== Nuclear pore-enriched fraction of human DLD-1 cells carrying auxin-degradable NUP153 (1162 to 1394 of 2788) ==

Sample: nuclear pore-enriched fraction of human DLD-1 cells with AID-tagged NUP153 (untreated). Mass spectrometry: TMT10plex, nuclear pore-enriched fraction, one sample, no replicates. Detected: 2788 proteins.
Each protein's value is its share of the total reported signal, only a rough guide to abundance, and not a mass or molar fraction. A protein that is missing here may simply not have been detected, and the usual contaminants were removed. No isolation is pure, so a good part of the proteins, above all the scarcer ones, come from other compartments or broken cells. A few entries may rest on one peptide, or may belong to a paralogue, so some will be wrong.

rank,gene,accession,name,abundance (ppm)
1162,PINX1,Q96BK5,PIN2/TERF1-interacting telomerase inhibitor 1,70
1163,ACOT13,Q9NPJ3,Acyl-coenzyme A thioesterase 13,70
1164,ABRAXAS1,Q6UWZ7,BRCA1-A complex subunit Abraxas 1,70
1165,KHSRP,Q92945,Far upstream element-binding protein 2,69
1166,NOS1AP,O75052,Carboxyl-terminal PDZ ligand of neuronal nitric oxide synthase protein,69
1167,AAK1,Q2M2I8,AP2-associated protein kinase 1,69
1168,ZNF609,O15014,Zinc finger protein 609,69
1169,RPS6,P62753,Small ribosomal subunit protein eS6,69
1170,KMT2C,Q8NEZ4,Histone-lysine N-methyltransferase 2C,69
1171,CEP350,Q5VT06,Centrosome-associated protein 350,69
1172,CUTC,Q9NTM9,Copper homeostasis protein cutC homolog,69
1173,MUC5AC,P98088,Mucin-5AC,69
1174,SRP72,O76094,Signal recognition particle subunit SRP72,68
1175,SF3B4,Q15427,Splicing factor 3B subunit 4,68
1176,SRPRA,P08240,Signal recognition particle receptor subunit alpha,68
1177,INO80,Q9ULG1,Chromatin-remodeling ATPase INO80,68
1178,ARHGEF2,Q92974,Rho guanine nucleotide exchange factor 2,68
1179,MYO5C,Q9NQX4,Unconventional myosin-Vc,68
1180,RPLP0,P05388,Large ribosomal subunit protein uL10,68
1181,SNRPD1,P62314,Small nuclear ribonucleoprotein Sm D1,68
1182,TBC1D10B,Q4KMP7,TBC1 domain family member 10B,67
1183,BRCA1,P38398,Breast cancer type 1 susceptibility protein,67
1184,RBM12B,Q8IXT5,RNA-binding protein 12B,67
1185,RPS7,P62081,Small ribosomal subunit protein eS7,67
1186,NCAPD2,Q15021,Condensin complex subunit 1,67
1187,CEP128,Q6ZU80,Centrosomal protein of 128 kDa,67
1188,CTSD,P07339,Cathepsin D,67
1189,WWP2,O00308,NEDD4-like E3 ubiquitin-protein ligase WWP2,66
1190,SEC23B,Q15437,Protein transport protein Sec23B,66
1191,ING3,Q9NXR8,Inhibitor of growth protein 3,66
1192,PPP1R12C,Q9BZL4,Protein phosphatase 1 regulatory subunit 12C,66
1193,BARD1,Q99728,BRCA1-associated RING domain protein 1,66
1194,NXT2,Q9NPJ8,NTF2-related export protein 2,66
1195,PPFIBP1,Q86W92,Liprin-beta-1,66
1196,EIF4G1,Q04637,Eukaryotic translation initiation factor 4 gamma 1,66
1197,PPP1R8,Q12972,Nuclear inhibitor of protein phosphatase 1,66
1198,RALGAPA1,Q6GYQ0,Ral GTPase-activating protein subunit alpha-1,66
1199,ACAA2,P42765,"3-ketoacyl-CoA thiolase, mitochondrial",66
1200,WDR46,O15213,WD repeat-containing protein 46,65
1201,KHDRBS3,O75525,"KH domain-containing, RNA-binding, signal transduction-associated protein 3",65
1202,SNRPA1,P09661,U2 small nuclear ribonucleoprotein A',65
1203,RIOX2,Q8IUF8,Ribosomal oxygenase 2,65
1204,AGFG1,P52594,Arf-GAP domain and FG repeat-containing protein 1,65
1205,CEP250,Q9BV73,Centrosome-associated protein CEP250,65
1206,RPL9,P32969,Large ribosomal subunit protein uL6,65
1207,ALDH16A1,Q8IZ83,Aldehyde dehydrogenase family 16 member A1,65
1208,WDHD1,O75717,WD repeat and HMG-box DNA-binding protein 1,65
1209,CRNKL1,Q9BZJ0,Crooked neck-like protein 1,65
1210,CDK8,P49336,Cyclin-dependent kinase 8,65
1211,CNN2,Q99439,Calponin-2,65
1212,SET,Q01105,Protein SET,64
1213,EIF3J,O75822,Eukaryotic translation initiation factor 3 subunit J,64
1214,RBM10,P98175,RNA-binding protein 10,64
1215,TAF3,Q5VWG9,Transcription initiation factor TFIID subunit 3,64
1216,BRIX1,Q8TDN6,Ribosome biogenesis protein BRX1 homolog,64
1217,FAM83H,Q6ZRV2,Protein FAM83H,64
1218,TUBB3,Q13509,Tubulin beta-3 chain,64
1219,CLTA,P09496,Clathrin light chain A,64
1220,NCBP3,Q53F19,Nuclear cap-binding protein subunit 3,64
1221,ABCD3,P28288,ATP-binding cassette sub-family D member 3,64
1222,CXADR,P78310,Coxsackievirus and adenovirus receptor,64
1223,RBM3,P98179,RNA-binding protein 3,63
1224,MORF4L1,Q9UBU8,Mortality factor 4-like protein 1,63
1225,ELAVL1,Q15717,ELAV-like protein 1,63
1226,HELLS,Q9NRZ9,Lymphoid-specific helicase,63
1227,CCNT1,O60563,Cyclin-T1,63
1228,CHD9,Q3L8U1,Chromodomain-helicase-DNA-binding protein 9,63
1229,G3BP2,Q9UN86,Ras GTPase-activating protein-binding protein 2,63
1230,SFSWAP,Q12872,"Splicing factor, suppressor of white-apricot homolog",63
1231,LDHA,P00338,L-lactate dehydrogenase A chain,63
1232,RPN2,P04844,Dolichyl-diphosphooligosaccharide--protein glycosyltransferase subunit 2,63
1233,MEN1,O00255,Menin,63
1234,DDX41,Q9UJV9,Probable ATP-dependent RNA helicase DDX41,63
1235,RPS10,P46783,Small ribosomal subunit protein eS10,63
1236,HMMR,O75330,Hyaluronan mediated motility receptor,63
1237,EHHADH,Q08426,Peroxisomal bifunctional enzyme,62
1238,PAK4,O96013,Serine/threonine-protein kinase PAK 4,62
1239,ODF2,Q5BJF6,Outer dense fiber protein 2,62
1240,RPL7A,P62424,Large ribosomal subunit protein eL8,62
1241,CAD,P27708,Multifunctional protein CAD,62
1242,CACTIN,Q8WUQ7,Splicing factor Cactin,62
1243,IBTK,Q9P2D0,Inhibitor of Bruton tyrosine kinase,62
1244,HMGN3,Q15651,High mobility group nucleosome-binding domain-containing protein 3,62
1245,SUV39H2,Q9H5I1,Histone-lysine N-methyltransferase SUV39H2,62
1246,KLC1,Q07866,Kinesin light chain 1,62
1247,CWC15,Q9P013,Spliceosome-associated protein CWC15 homolog,61
1248,RPA2,P15927,Replication protein A 32 kDa subunit,61
1249,WASL,O00401,Actin nucleation-promoting factor WASL,61
1250,GIPC1,O14908,PDZ domain-containing protein GIPC1,61
1251,NCAPH,Q15003,Condensin complex subunit 2,61
1252,RPL7,P18124,Large ribosomal subunit protein uL30,61
1253,OTUD4,Q01804,OTU domain-containing protein 4,61
1254,HMG20A,Q9NP66,High mobility group protein 20A,61
1255,RPL27A,P46776,Large ribosomal subunit protein uL15,61
1256,DDB2,Q92466,DNA damage-binding protein 2,61
1257,ACTR8,Q9H981,Actin-related protein 8,61
1258,PNO1,Q9NRX1,RNA-binding protein PNO1,60
1259,SEPTIN6,Q14141,Septin-6,60
1260,GTF2F2,P13984,General transcription factor IIF subunit 2,60
1261,EDC3,Q96F86,Enhancer of mRNA-decapping protein 3,60
1262,CEP192,Q8TEP8,Centrosomal protein of 192 kDa,60
1263,TSR1,Q2NL82,Pre-rRNA-processing protein TSR1 homolog,60
1264,PCGF2,P35227,Polycomb group RING finger protein 2,60
1265,FXR2,P51116,RNA-binding protein FXR2,60
1266,PTBP3,O95758,Polypyrimidine tract-binding protein 3,60
1267,CC2D1A,Q6P1N0,Coiled-coil and C2 domain-containing protein 1A,60
1268,TFRC,P02786,Transferrin receptor protein 1,60
1269,NUP42,O15504,Nucleoporin NUP42,59
1270,WDR59,Q6PJI9,GATOR2 complex protein WDR59,59
1271,DDX19A,Q9NUU7,ATP-dependent RNA helicase DDX19A,59
1272,AGO2,Q9UKV8,Protein argonaute-2,59
1273,MLLT1,Q03111,Protein ENL,59
1274,CENPU,Q71F23,Centromere protein U,59
1275,TRMT6,Q9UJA5,tRNA (adenine(58)-N(1))-methyltransferase non-catalytic subunit TRM6,59
1276,SRCIN1,Q9C0H9,SRC kinase signaling inhibitor 1,59
1277,EMSY,Q7Z589,BRCA2-interacting transcriptional repressor EMSY,59
1278,LYN,P07948,Tyrosine-protein kinase Lyn,59
1279,CCT7,Q99832,T-complex protein 1 subunit eta,58
1280,L3MBTL3,Q96JM7,Lethal(3)malignant brain tumor-like protein 3,58
1281,PES1,O00541,Pescadillo homolog,58
1282,S100A10,P60903,Protein S100-A10,58
1283,USP7,Q93009,Ubiquitin carboxyl-terminal hydrolase 7,58
1284,EPB41L5,Q9HCM4,Band 4.1-like protein 5,58
1285,LARP7,Q4G0J3,La-related protein 7,58
1286,CHID1,Q9BWS9,Chitinase domain-containing protein 1,58
1287,TKT,P29401,Transketolase,57
1288,L3MBTL2,Q969R5,Lethal(3)malignant brain tumor-like protein 2,57
1289,PHRF1,Q9P1Y6,PHD and RING finger domain-containing protein 1,57
1290,DDX55,Q8NHQ9,ATP-dependent RNA helicase DDX55,57
1291,SLC3A2,P08195,Amino acid transporter heavy chain SLC3A2,57
1292,NIFK,Q9BYG3,MKI67 FHA domain-interacting nucleolar phosphoprotein,57
1293,NFIB,O00712,Nuclear factor 1 B-type,57
1294,ARHGAP17,Q68EM7,Rho GTPase-activating protein 17,56
1295,ATF7IP,Q6VMQ6,Activating transcription factor 7-interacting protein 1,56
1296,NRF1,Q16656,Nuclear respiratory factor 1,56
1297,RCOR3,Q9P2K3,REST corepressor 3,56
1298,PHF14,O94880,PHD finger protein 14,56
1299,LRRFIP1,Q32MZ4,Leucine-rich repeat flightless-interacting protein 1,56
1300,TNRC18,O15417,Trinucleotide repeat-containing gene 18 protein,56
1301,FHL2,Q14192,Four and a half LIM domains protein 2,56
1302,YTHDF1,Q9BYJ9,YTH domain-containing family protein 1,56
1303,APPL2,Q8NEU8,DCC-interacting protein 13-beta,55
1304,KIDINS220,Q9ULH0,Kinase D-interacting substrate of 220 kDa,55
1305,RALGAPB,Q86X10,Ral GTPase-activating protein subunit beta,55
1306,PYCR2,Q96C36,Pyrroline-5-carboxylate reductase 2,55
1307,CCT2,P78371,T-complex protein 1 subunit beta,55
1308,SAP130,Q9H0E3,Histone deacetylase complex subunit SAP130,55
1309,PFN1,P07737,Profilin-1,55
1310,PGAM5,Q96HS1,"Serine/threonine-protein phosphatase PGAM5, mitochondrial",55
1311,CCDC50,Q8IVM0,Coiled-coil domain-containing protein 50,55
1312,RPL21,P46778,Large ribosomal subunit protein eL21,55
1313,MED20,Q9H944,Mediator of RNA polymerase II transcription subunit 20,55
1314,YES1,P07947,Tyrosine-protein kinase Yes,55
1315,PICALM,Q13492,Phosphatidylinositol-binding clathrin assembly protein,55
1316,GART,P22102,Trifunctional purine biosynthetic protein adenosine-3,54
1317,GTF2F1,P35269,General transcription factor IIF subunit 1,54
1318,RPL12,P30050,Large ribosomal subunit protein uL11,54
1319,NDUFS1,P28331,"NADH-ubiquinone oxidoreductase 75 kDa subunit, mitochondrial",54
1320,MOV10,Q9HCE1,Helicase MOV-10,54
1321,DECR1,Q16698,"2,4-dienoyl-CoA reductase [(3E)-enoyl-CoA-producing], mitochondrial",54
1322,TRIM15,Q9C019,E3 ubiquitin-protein ligase TRIM15,54
1323,SDCBP,O00560,Syntenin-1,54
1324,JADE3,Q92613,Protein Jade-3,54
1325,POLA1,P09884,DNA polymerase alpha catalytic subunit,54
1326,LBR,Q14739,Delta(14)-sterol reductase LBR,54
1327,KCTD18,Q6PI47,BTB/POZ domain-containing protein KCTD18,54
1328,KIN,O60870,DNA/RNA-binding protein KIN17,54
1329,POLR1E,Q9GZS1,DNA-directed RNA polymerase I subunit RPA49,54
1330,CDK9,P50750,Cyclin-dependent kinase 9,54
1331,TAOK3,Q9H2K8,Serine/threonine-protein kinase TAO3,53
1332,BABAM1,Q9NWV8,BRISC and BRCA1-A complex member 1,53
1333,SPAG9,O60271,C-Jun-amino-terminal kinase-interacting protein 4,53
1334,WDR20,Q8TBZ3,WD repeat-containing protein 20,53
1335,SYNJ2,O15056,Synaptojanin-2,53
1336,KPNA2,P52292,Importin subunit alpha-1,53
1337,PUM3,Q15397,Pumilio homolog 3,53
1338,DLD,P09622,"Dihydrolipoyl dehydrogenase, mitochondrial",53
1339,DIAPH1,O60610,Protein diaphanous homolog 1,53
1340,SCCPDH,Q8NBX0,Saccharopine dehydrogenase-like oxidoreductase,53
1341,CIZ1,Q9ULV3,Cip1-interacting zinc finger protein,53
1342,ATP5F1A,P25705,"ATP synthase F(1) complex subunit alpha, mitochondrial",52
1343,RPL18A,Q02543,Large ribosomal subunit protein eL20,52
1344,HNRNPF,P52597,Heterogeneous nuclear ribonucleoprotein F,52
1345,PATZ1,Q9HBE1,"POZ-, AT hook-, and zinc finger-containing protein 1",52
1346,PAXIP1,Q6ZW49,PAX-interacting protein 1,52
1347,CORO2A,Q92828,Coronin-2A,52
1348,PRKACA,P17612,cAMP-dependent protein kinase catalytic subunit alpha,52
1349,MINK1,Q8N4C8,Misshapen-like kinase 1,52
1350,SELENOH,Q8IZQ5,Selenoprotein H,52
1351,WDR11,Q9BZH6,WD repeat-containing protein 11,52
1352,EEA1,Q15075,Early endosome antigen 1,52
1353,EPS8L2,Q9H6S3,Epidermal growth factor receptor kinase substrate 8-like protein 2,52
1354,PHF10,Q8WUB8,PHD finger protein 10,52
1355,NFX1,Q12986,Transcriptional repressor NF-X1,52
1356,TAF7,Q15545,Transcription initiation factor TFIID subunit 7,51
1357,ARPC3,O15145,Actin-related protein 2/3 complex subunit 3,51
1358,TNS4,Q8IZW8,Tensin-4,51
1359,PHF20L1,A8MW92,PHD finger protein 20-like protein 1,51
1360,CDC42,P60953,Cell division control protein 42 homolog,51
1361,TAF5L,O75529,TAF5-like RNA polymerase II p300/CBP-associated factor-associated factor 65 kDa subunit 5L,51
1362,LSM14A,Q8ND56,Protein LSM14 homolog A,51
1363,DNTTIP1,Q9H147,Deoxynucleotidyltransferase terminal-interacting protein 1,51
1364,DAZAP1,Q96EP5,DAZ-associated protein 1,51
1365,LAMA5,O15230,Laminin subunit alpha-5,51
1366,EPC1,Q9H2F5,Enhancer of polycomb homolog 1,51
1367,YWHAZ,P63104,14-3-3 protein zeta/delta,50
1368,ANP32B,Q92688,Acidic leucine-rich nuclear phosphoprotein 32 family member B,50
1369,PLCD3,Q8N3E9,"1-phosphatidylinositol 4,5-bisphosphate phosphodiesterase delta-3",50
1370,ACTG2,P63267,"Actin, gamma-enteric smooth muscle",50
1371,PPP1CB,P62140,Serine/threonine-protein phosphatase PP1-beta catalytic subunit,50
1372,STEEP1,Q9H5V9,STING ER exit protein,50
1373,TCP1,P17987,T-complex protein 1 subunit alpha,50
1374,RRP7A,Q9Y3A4,Ribosomal RNA-processing protein 7 homolog A,50
1375,ABCC4,O15439,ATP-binding cassette sub-family C member 4,50
1376,ADNP2,Q6IQ32,Activity-dependent neuroprotector homeobox protein 2,50
1377,SGPL1,O95470,Sphingosine-1-phosphate lyase 1,50
1378,PABPN1,Q86U42,Polyadenylate-binding protein 2,49
1379,NOSIP,Q9Y314,Nitric oxide synthase-interacting protein,49
1380,PAK1IP1,Q9NWT1,p21-activated protein kinase-interacting protein 1,49
1381,PACSIN2,Q9UNF0,Protein kinase C and casein kinase substrate in neurons protein 2,49
1382,BAP1,Q92560,Ubiquitin carboxyl-terminal hydrolase BAP1,49
1383,ZHX1,Q9UKY1,Zinc fingers and homeoboxes protein 1,49
1384,WRAP53,Q9BUR4,Telomerase Cajal body protein 1,49
1385,NCKIPSD,Q9NZQ3,NCK-interacting protein with SH3 domain,49
1386,SUPT20H,Q8NEM7,Transcription factor SPT20 homolog,49
1387,USP48,Q86UV5,Ubiquitin carboxyl-terminal hydrolase 48,48
1388,BSG,P35613,Basigin,48
1389,PLBD1,Q6P4A8,Phospholipase B-like 1,48
1390,ETF1,P62495,Eukaryotic peptide chain release factor subunit 1,48
1391,RPS5,P46782,Small ribosomal subunit protein uS7,48
1392,SLAIN2,Q9P270,SLAIN motif-containing protein 2,48
1393,GNB1,P62873,Guanine nucleotide-binding protein G(I)/G(S)/G(T) subunit beta-1,48
1394,CKAP2,Q8WWK9,Cytoskeleton-associated protein 2,48